== p-Cresol ==

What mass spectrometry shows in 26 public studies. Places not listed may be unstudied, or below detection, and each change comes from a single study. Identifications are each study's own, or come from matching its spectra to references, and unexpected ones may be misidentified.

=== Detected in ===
blood plasma (Homo sapiens)  10 studies
blood serum (Homo sapiens)  5 studies
feces (Homo sapiens)  2 studies
blood serum (Mus musculus)  2 studies
cultured cells (Escherichia coli)  1 study
cerebrospinal fluid (Homo sapiens)  1 study
urine (Homo sapiens)  1 study
saliva (Homo sapiens)  1 study
blood (Homo sapiens)  1 study
rumen fluid (Ovis aries)  1 study
duodenum (Rattus norvegicus)  1 study
ileum (Rattus norvegicus)  1 study
urine (Rattus norvegicus)  1 study
cultured cells (Salmonella enterica)  1 study

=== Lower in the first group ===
overnight urine of adult Sprague-Dawley rats | high-salt diet (4.0% NaCl) for 14 days vs low-salt diet (0.4% NaCl) | 4.4-fold (n=5)